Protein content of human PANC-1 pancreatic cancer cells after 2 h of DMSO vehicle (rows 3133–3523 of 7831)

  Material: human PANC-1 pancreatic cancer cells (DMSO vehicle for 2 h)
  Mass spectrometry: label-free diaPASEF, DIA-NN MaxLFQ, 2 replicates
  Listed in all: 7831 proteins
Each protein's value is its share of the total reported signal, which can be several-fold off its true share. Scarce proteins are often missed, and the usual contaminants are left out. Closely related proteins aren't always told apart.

rank	gene	abundance (ppm)
3133	CHCHD5	41
3134	PRCC	41
3135	NEDD4L	41
3136	RPUSD2	41
3137	PNPLA6	41
3138	ITPRID2	41
3139	NUDT11	41
3140	FMNL2	41
3141	SLC2A1	41
3142	ABT1	41
3143	PI4K2A	41
3144	OCIAD2	41
3145	UBE3C	41
3146	SLC29A1	41
3147	NOL3	41
3148	VPS36	41
3149	IL13RA1	41
3150	WDR3	41
3151	RIGI	41
3152	GTF2H5	41
3153	UBE2T	41
3154	TOR1AIP2	41
3155	PIH1D1	41
3156	RAB3GAP2	41
3157	RPP25	41
3158	FANCI	41
3159	CDC27	41
3160	SLC25A4	41
3161	PEX16	41
3162	CPSF4	41
3163	GPHN	41
3164	STXBP1	41
3165	COIL	41
3166	SEL1L	40
3167	FAHD2A	40
3168	RABIF	40
3169	LAS1L	40
3170	PATJ	40
3171	BCKDK	40
3172	MLF2	40
3173	SOWAHC	40
3174	LRRC57	40
3175	MCAT	40
3176	CCDC12	40
3177	SPC24	40
3178	FCHO2	40
3179	SEH1L	40
3180	GALK1	40
3181	BAG1	40
3182	HSPA14	40
3183	TBC1D13	40
3184	FNDC3B	40
3185	TACO1	40
3186	TMED7	40
3187	GMPPB	40
3188	DDX55	40
3189	WBP4	40
3190	YME1L1	40
3191	SEC24A	40
3192	SS18	40
3193	PTPN14	40
3194	POP7	40
3195	MBD3	40
3196	RPS6KA4	40
3197	GALNS	40
3198	H6PD	40
3199	ZNF148	40
3200	EPHB2	40
3201	SDF4	40
3202	IFI35	40
3203	SDAD1	40
3204	AFAP1	40
3205	MRFAP1	40
3206	NIT1	40
3207	CARM1	40
3208	TSPYL5	40
3209	SELENOS	40
3210	CYB5R1	40
3211	MAP1S	40
3212	HLA-H	40
3213	LANCL2	39
3214	RABGAP1	39
3215	EXOSC7	39
3216	UBE2G2	39
3217	BLOC1S2	39
3218	EMC4	39
3219	SMARCAD1	39
3220	RAP1A	39
3221	PTGR2	39
3222	MRM3	39
3223	OVCA2	39
3224	MOCS2	39
3225	COA7	39
3226	APIP	39
3227	MYO1E	39
3228	TMF1	39
3229	WDR4	39
3230	PIP4K2A	39
3231	NAGA	39
3232	SIRT2	39
3233	PLXNB2	39
3234	OGFOD1	39
3235	ADNP	39
3236	POP4	39
3237	YBX2	39
3238	TRAPPC4	39
3239	GNL2	39
3240	TOM1L2	39
3241	HMGCL	39
3242	FAM98A	39
3243	SMIM20	39
3244	ATXN7L3B	39
3245	TMUB1	39
3246	PYGL	39
3247	GTF3C1	39
3248	TLE3	39
3249	ISCU	39
3250	GNPAT	39
3251	DNAJC15	39
3252	PURB	39
3253	EED	39
3254	DDX49	39
3255	CPSF2	39
3256	DPH2	39
3257	EPCAM	39
3258	SH3GLB2	39
3259	FNBP1	39
3260	DNMBP	39
3261	AHDC1	39
3262	STX4	39
3263	ATP2C1	39
3264	DHX29	38
3265	MTA1	38
3266	DNAJB14	38
3267	ISG15	38
3268	INTS14	38
3269	ZWINT	38
3270	GATAD2B	38
3271	RAP1GDS1	38
3272	SLC7A1	38
3273	JTB	38
3274	UTP20	38
3275	RNF114	38
3276	PYCR3	38
3277	RBIS	38
3278	TRAF2	38
3279	TRAPPC1	38
3280	REEP3	38
3281	TAX1BP1	38
3282	RWDD1	38
3283	USP24	38
3284	ARHGAP19	38
3285	CIAO2A	38
3286	SCAF11	38
3287	NUDT1	38
3288	LAMTOR3	38
3289	TMEM106B	38
3290	PELP1	38
3291	RELCH	38
3292	CGAS	38
3293	SURF6	38
3294	SLC4A1AP	38
3295	PDF	38
3296	SGO2	38
3297	SSNA1	38
3298	TOX4	38
3299	RBCK1	38
3300	HS1BP3	38
3301	IPO8	38
3302	PEX19	38
3303	MAPK3	38
3304	MED16	38
3305	MED12	38
3306	ASRGL1	37
3307	TOP2B	37
3308	BLOC1S3	37
3309	BRD2	37
3310	PRC1	37
3311	SLC16A1	37
3312	ECD	37
3313	PFKL	37
3314	MDN1	37
3315	SCPEP1	37
3316	HSPA13	37
3317	GGA1	37
3318	SRFBP1	37
3319	MGME1	37
3320	SAMHD1	37
3321	NDUFA1	37
3322	DIAPH3	37
3323	CDC123	37
3324	DNAJC13	37
3325	CPNE8	37
3326	LPCAT1	37
3327	RDH13	37
3328	RNF214	37
3329	RABEPK	37
3330	BCAR1	37
3331	H1-3	37
3332	NSRP1	37
3333	CPNE2	37
3334	OPLAH	37
3335	MRPS14	37
3336	CUL4A	37
3337	ANKRD28	37
3338	ACSL1	37
3339	COMMD5	37
3340	CDC16	37
3341	ARL1	37
3342	GTF2A1	37
3343	CPD	37
3344	PPHLN1	37
3345	USP1	37
3346	WRAP53	37
3347	GSK3B	37
3348	PRKACB	37
3349	VPS53	37
3350	TRIM26	37
3351	XRN1	37
3352	USP9X	37
3353	GLG1	37
3354	GTF2H2	37
3355	SMARCD1	37
3356	STX5	36
3357	TBC1D24	36
3358	PACS1	36
3359	OAS3	36
3360	TBCC	36
3361	COASY	36
3362	PPWD1	36
3363	EPG5	36
3364	UBXN4	36
3365	GLMN	36
3366	NEMP1	36
3367	RDH14	36
3368	AGO2	36
3369	MTMR2	36
3370	RABGEF1	36
3371	EHBP1L1	36
3372	RB1	36
3373	DVL2	36
3374	AP1G1	36
3375	SGF29	36
3376	ATE1	36
3377	FAM83D	36
3378	CDC23	36
3379	MAVS	36
3380	DOCK7	36
3381	DAGLB	36
3382	ACYP1	36
3383	CTDP1	36
3384	SLU7	36
3385	PLK1	36
3386	GBA1	36
3387	HIP1R	36
3388	CFAP298	36
3389	WASL	36
3390	EP300	36
3391	TARBP1	36
3392	DPYSL3	36
3393	POLR2J	36
3394	PHLDA2	36
3395	DUSP12	36
3396	DLG1	36
3397	ZFYVE16	36
3398	MB21D2	36
3399	CMTR1	36
3400	WDFY1	36
3401	MAP4K4	36
3402	PAIP2	36
3403	BHLHE40	36
3404	SEZ6L2	36
3405	TOMM5	36
3406	ZNF444	36
3407	CRELD2	36
3408	SCAF4	36
3409	ERI3	36
3410	CHMP2B	36
3411	CPT2	36
3412	UBE3A	36
3413	SCRIB	36
3414	TRMT11	36
3415	MPST	36
3416	MTERF3	36
3417	DAG1	36
3418	IMPDH1	36
3419	DNAAF10	36
3420	PLAA	36
3421	NOTCH2	36
3422	WASH3P	36
3423	NBAS	35
3424	NCAPD3	35
3425	VPS26B	35
3426	EXOSC5	35
3427	ASH2L	35
3428	SLBP	35
3429	ORC2	35
3430	CLN5	35
3431	GPATCH1	35
3432	LAMA5	35
3433	CD46	35
3434	KIF3B	35
3435	GULP1	35
3436	MPHOSPH6	35
3437	NAA40	35
3438	RCL1	35
3439	TSR2	35
3440	SOX9	35
3441	AAAS	35
3442	MSI2	35
3443	RAB3D	35
3444	TBC1D15	35
3445	MRPL34	35
3446	MORC2	35
3447	RANBP9	35
3448	VPS16	35
3449	LAMTOR2	35
3450	TXLNG	35
3451	PC	35
3452	GTPBP1	35
3453	RNF169	35
3454	ATP2B1	35
3455	CD55	35
3456	OXA1L	35
3457	ARSA	35
3458	APOE	35
3459	GNL1	35
3460	SRGAP2	35
3461	ZNRF2	35
3462	BIRC5	35
3463	OSBPL11	35
3464	IBA57	35
3465	POLD1	35
3466	PMS2	35
3467	MPV17	35
3468	GPAT3	35
3469	AGPAT5	35
3470	GALNT1	34
3471	TRIM56	34
3472	AGL	34
3473	MRPL33	34
3474	MED15	34
3475	FTO	34
3476	NR3C1	34
3477	ACTN3	34
3478	PLAU	34
3479	NSD2	34
3480	TSPAN14	34
3481	INPP5F	34
3482	BCL2L12	34
3483	SMTN	34
3484	SCYL1	34
3485	CENPC	34
3486	FASTKD2	34
3487	RBBP6	34
3488	URI1	34
3489	METTL2B	34
3490	STN1	34
3491	DNAJB2	34
3492	IL6ST	34
3493	LIMS1	34
3494	CDK7	34
3495	DOCK1	34
3496	DR1	34
3497	USP4	34
3498	WDR55	34
3499	BPNT2	34
3500	ATG9A	34
3501	TP53BP2	34
3502	C8orf33	34
3503	DHX32	34
3504	PHRF1	34
3505	PRORP	34
3506	RPS19BP1	34
3507	FBXO45	34
3508	TMEM30A	34
3509	NFU1	34
3510	EXOC5	34
3511	MPLKIP	34
3512	NXT2	34
3513	DCUN1D5	34
3514	ACAA1	34
3515	CTDSPL2	34
3516	RIOX2	34
3517	ITCH	34
3518	RPL36AL	34
3519	SNX8	34
3520	NDC80	34
3521	UTP11	34
3522	ESPL1	34
3523	SLC38A2	34